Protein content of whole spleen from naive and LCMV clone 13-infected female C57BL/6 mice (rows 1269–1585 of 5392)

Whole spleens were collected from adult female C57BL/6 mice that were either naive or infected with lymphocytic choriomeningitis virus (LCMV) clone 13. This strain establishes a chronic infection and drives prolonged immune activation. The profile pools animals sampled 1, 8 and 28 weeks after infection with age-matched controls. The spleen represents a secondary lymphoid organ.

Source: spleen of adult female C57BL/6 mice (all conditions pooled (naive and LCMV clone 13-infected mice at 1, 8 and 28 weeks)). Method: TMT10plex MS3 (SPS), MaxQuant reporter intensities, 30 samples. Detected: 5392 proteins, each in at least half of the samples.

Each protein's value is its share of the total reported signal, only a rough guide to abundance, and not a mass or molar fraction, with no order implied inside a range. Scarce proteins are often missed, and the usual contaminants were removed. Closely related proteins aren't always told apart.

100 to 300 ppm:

| Gene name | Accession |
| --- | --- |
| Abcc1 | O35379 |
| Acot2 | Q9QYR9 |
| Afg3l2 | Q8JZQ2 |
| Aimp1 | P31230 |
| Aip | O08915 |
| Akap8 | Q9DBR0 |
| Ankrd44 | B2RXR6 |
| Apip | Q9WVQ5 |
| Apmap | Q9D7N9 |
| Apool | Q78IK4 |
| Arrb1 | Q8BWG8 |
| Bax | Q07813 |
| Bcat2 | O35855 |
| Casp1 | P29452 |
| Casp8 | O89110 |
| Ccar1 | Q8CH18 |
| Cd38 | P56528 |
| Cfb | P04186 |
| Cnn1 | Q08091 |
| Col1a1 | P11087 |
| Cpne1 | Q8C166 |
| Cpox | P36552 |
| Creld2 | Q9CYA0 |
| Crnkl1 | P63154 |
| Csnk2a1 | Q60737 |
| Ctss | O70370 |
| Cul5 | Q9D5V5 |
| Cyfip1 | Q7TMB8 |
| Ddt | O35215 |
| Ddx42 | Q810A7 |
| Decr1 | Q9CQ62 |
| Denr | Q9CQJ6 |
| Dnajb4 | Q9D832 |
| Dpp4 | P28843 |
| Dst | Q91ZU6 |
| Ebna1bp2 | Q9D903 |
| Ecpas | Q6PDI5 |
| Eif3g | Q9Z1D1 |
| Eif4b | Q8BGD9 |
| Epb41l3 | Q9WV92 |
| Esyt2 | Q3TZZ7 |
| Fhod1 | Q6P9Q4 |
| Fto | Q8BGW1 |
| Galk1 | Q9R0N0 |
| Gls | D3Z7P3 |
| Gltp | Q9JL62 |
| Gm2a | Q60648 |
| Gnb1 | P62874 |
| Gns | Q8BFR4 |
| Gorasp2 | Q99JX3 |
| Gsdmd | Q9D8T2 |
| H2-Eb1 | P20040 |
| Hexa | P29416 |
| Hsd17b11 | Q9EQ06 |
| Hsd17b12 | O70503 |
| Huwe1 | Q7TMY8 |
| Iars2 | Q8BIJ6 |
| Ighg2b | P01867 |
| Ik | Q9Z1M8 |
| Ikzf3 | O08900 |
| Ist1 | Q9CX00 |
| Itga6 | Q61739 |
| Itgax | Q9QXH4 |
| Itih4 | A6X935 |
| Itpa | Q9D892 |
| Itpr3 | P70227 |
| Kcnab2 | P62482 |
| Ktn1 | Q61595 |
| Lgals3bp | Q07797 |
| Lman1 | Q9D0F3 |
| Lrpap1 | P55302 |
| Macroh2a2 | Q8CCK0 |
| Man2a1 | P27046 |
| Mesd | Q9ERE7 |
| Metap2 | O08663 |
| Mob1b/Mob1a | Q8BPB0 |
| Mpp1 | P70290 |
| Mprip | P97434 |
| Ms4a1 | P19437 |
| Myo9b | Q9QY06 |
| Napa | Q9DB05 |
| Ndufb11 | O09111 |
| Ndufs2 | Q91WD5 |
| Ndufv1 | Q91YT0 |
| Nid1 | P10493 |
| Npc2 | Q9Z0J0 |
| Nt5c | Q9JM14 |
| Nucb2 | P81117 |
| Nup133 | Q8R0G9 |
| Nxf1 | Q99JX7 |
| P03987 | P03987 |
| Pcyox1 | Q9CQF9 |
| Pld3 | O35405 |
| Pls3 | Q99K51 |
| Pnn | O35691 |
| Ppil1 | Q9D0W5 |
| Ppp1r7 | Q3UM45 |
| Ppp2ca | P63330 |
| Prpf3 | Q922U1 |
| Prpf31 | Q8CCF0 |
| Prrc2c | Q3TLH4 |
| Ptges3 | Q9R0Q7 |
| Ptpn11 | P35235 |
| Ranbp1 | P34022 |
| Rassf2 | Q8BMS9 |
| Rpl34 | Q9D1R9 |
| Rpl35 | Q6ZWV7 |
| Rps5 | P97461 |
| Rras2 | P62071 |
| Rrm1 | P07742 |
| S100a6 | P14069 |
| S100a8 | P27005 |
| Sar1a | P36536 |
| Sar1b | Q9CQC9 |
| Sash3 | Q8K352 |
| Sec22b | O08547 |
| Sh3gl1 | Q62419 |
| Sh3glb1 | Q9JK48 |
| Siglec1 | Q62230 |
| Slc25a11 | Q9CR62 |
| Slc25a20 | Q9Z2Z6 |
| Smarce1 | O54941 |
| Smc4 | Q8CG47 |
| Snrpa | Q62189 |
| Sord | Q64442 |
| Sp110 | Q8BVK9 |
| Spag9 | Q58A65 |
| Spcs2 | Q9CYN2 |
| Spcs3 | Q6ZWQ7 |
| Srprb | P47758 |
| Ssbp1 | Q9CYR0 |
| Ssr1 | Q9CY50 |
| Stat5b | P42232 |
| Stmn1 | P54227 |
| Strn | O55106 |
| Stxbp2 | Q64324 |
| Tm9sf2 | P58021 |
| Tpd52l2 | Q9CYZ2 |
| Tram1 | Q91V04 |
| Tsn | Q62348 |
| Tsnax | Q9QZE7 |
| Tubb2a | Q7TMM9 |
| U2af1/U2af1l4 | Q9D883 |
| Ufl1 | Q8CCJ3 |
| Umps | P13439 |
| Vac14 | Q80WQ2 |
| Vdac3 | Q60931 |
| Vps35l | Q8BWQ6 |
| Wbp11 | Q923D5 |
| Xpo7 | Q9EPK7 |
| Xrcc6 | P23475 |
| Zc3h18 | Q0P678 |

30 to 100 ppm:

| Gene | Accession |
| --- | --- |
| Abr | Q5SSL4 |
| Acsl5 | Q8JZR0 |
| Actbl2 | Q8BFZ3 |
| Actl6a | Q9Z2N8 |
| Adsl | P54822 |
| Ak1 | Q9R0Y5 |
| Anp32b | Q9EST5 |
| Apbb1ip | Q8R5A3 |
| Apoe | P08226 |
| Arap1 | Q4LDD4 |
| As3mt | Q91WU5 |
| Asns | Q61024 |
| Asph | Q8BSY0 |
| Atp1b3 | P97370 |
| Atp5f1d | Q9D3D9 |
| Bag1 | Q60739 |
| Camp | P51437 |
| Cars1 | Q9ER72 |
| Casp3 | P70677 |
| Cd22 | P35329 |
| Cd47 | Q61735 |
| Cel | Q64285 |
| Cisd2 | Q9CQB5 |
| Cltb | Q6IRU5 |
| Cmtr1 | Q9DBC3 |
| Cnn3 | Q9DAW9 |
| Comt | O88587 |
| Copg2 | Q9QXK3 |
| Cpt2 | P52825 |
| Csf1r | P09581 |
| Csnk1a1 | Q8BK63 |
| Ctnnb1 | Q02248 |
| Ctps2 | P70303 |
| Ctsa | P16675 |
| Cul1 | Q9WTX6 |
| Cycs | P62897 |
| Ddx47 | Q9CWX9 |
| Ehd3 | Q9QXY6 |
| Eif1/Eif1b | P48024 |
| Eif3f | Q9DCH4 |
| Eif3m | Q99JX4 |
| Eif4g3 | Q80XI3 |
| Eif6 | O55135 |
| Entpd1 | P55772 |
| Epb42 | P49222 |
| Eps15l1 | Q60902 |
| Gar1 | Q9CY66 |
| Get3 | O54984 |
| Gmfb | Q9CQI3 |
| Gtpbp1 | O08582 |
| H6pd | Q8CFX1 |
| Hdgfl3 | Q9JMG7 |
| Hibadh | Q99L13 |
| Hibch | Q8QZS1 |
| Hk3 | Q3TRM8 |
| Hmgb3 | O54879 |
| Hmgcl | P38060 |
| Hnrnpdl | Q9Z130 |
| Htatsf1 | Q8BGC0 |
| Isg15 | Q64339 |
| Isoc1 | Q91V64 |
| Itpr1 | P11881 |
| Itsn2 | Q9Z0R6 |
| Lama5 | Q61001 |
| Lamp2 | P17047 |
| Larp1 | Q6ZQ58 |
| Lck | P06240 |
| Lgmn | O89017 |
| Lipa | Q9Z0M5 |
| Lmcd1 | Q8VEE1 |
| Lpxn | Q99N69 |
| Lsm2 | O35900 |
| Lypla2 | Q9WTL7 |
| Mapk3 | Q63844 |
| Msh6 | P54276 |
| Myo1f | P70248 |
| Naaa | Q9D7V9 |
| Nceh1 | Q8BLF1 |
| Ncf2 | O70145 |
| Ndufs4 | Q9CXZ1 |
| Ndufs8 | Q8K3J1 |
| Nid2 | O88322 |
| Nmi | O35309 |
| Nomo1 | Q6GQT9 |
| Nub1 | P54729 |
| Nucks1 | Q80XU3 |
| Nudt21 | Q9CQF3 |
| Nup107 | Q8BH74 |
| Oxsr1 | Q6P9R2 |
| Pabpn1 | Q8CCS6 |
| Parp3 | Q3ULW8 |
| Pdcd10 | Q8VE70 |
| Pdxk | Q8K183 |
| Pepd | Q11136 |
| Picalm | Q7M6Y3 |
| Pik3c3 | Q6PF93 |
| Pkn1 | P70268 |
| Plekho2 | Q8K124 |
| Plxnb2 | B2RXS4 |
| Pold1 | P52431 |
| Pon3 | Q62087 |
| Ppa2 | Q91VM9 |
| Ppif | Q99KR7 |
| Ppp2r5a | Q6PD03 |
| Ppp3r1 | Q63810 |
| Ppp5c | Q60676 |
| Ppp6c | Q9CQR6 |
| Prcp | Q7TMR0 |
| Psat1 | Q99K85 |
| Psmb9 | P28076 |
| Q91V76 | Q91V76 |
| Ralb | Q9JIW9 |
| Ranbp3 | Q9CT10 |
| Rasgrp2 | Q9QUG9 |
| Rbm28 | Q8CGC6 |
| Rbm8a | Q9CWZ3 |
| Rexo2 | Q9D8S4 |
| Ripk3 | Q9QZL0 |
| Rpl38 | Q9JJI8 |
| Rras | P10833 |
| Rtn3 | Q9ES97 |
| Rufy1 | Q8BIJ7 |
| Scfd1 | Q8BRF7 |
| Scly | Q9JLI6 |
| Sec23ip | Q6NZC7 |
| Sec62 | Q8BU14 |
| Sec63 | Q8VHE0 |
| Serping1 | P97290 |
| Sgta | Q8BJU0 |
| Slc40a1 | Q9JHI9 |
| Slc44a2 | Q8BY89 |
| Smap1 | Q91VZ6 |
| Smu1 | Q3UKJ7 |
| Snap23 | O09044 |
| Snrpa1 | P57784 |
| Snrpb/Snrpn | P27048 |
| Snrpe | P62305 |
| Sntb2 | Q61235 |
| Sorbs1 | Q62417 |
| Srm | Q64674 |
| Srrm2 | Q8BTI8 |
| Stk24 | Q99KH8 |
| Stk38 | Q91VJ4 |
| Stxbp3 | Q60770 |
| Sumo2 | P61957 |
| Sumo3 | Q9Z172 |
| Supt6h | Q62383 |
| Surf6 | P70279 |
| Sypl1 | O09117 |
| Taok3 | Q8BYC6 |
| Tbc1d15 | Q9CXF4 |
| Tbcb | Q9D1E6 |
| Tes | P47226 |
| Tmem43 | Q9DBS1 |
| Tnfaip8 | Q921Z5 |
| Tnpo1 | Q8BFY9 |
| Trip12 | G5E870 |
| Tubb6 | Q922F4 |
| Txndc17 | Q9CQM5 |
| U2surp | Q6NV83 |
| Ubap2l | Q80X50 |
| Uchl3 | Q9JKB1 |
| Usp24 | B1AY13 |
| Vps13c | Q8BX70 |
| Znf638 | Q61464 |